**Cer with a 23:0 acyl chain**

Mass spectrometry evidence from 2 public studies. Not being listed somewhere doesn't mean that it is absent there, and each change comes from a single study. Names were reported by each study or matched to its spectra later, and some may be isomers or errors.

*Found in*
epididymal adipose tissue (Mus musculus)	1 study
cerebral cortex (Mus musculus)	1 study
liver (Mus musculus)	1 study
skeletal muscle (Mus musculus)	1 study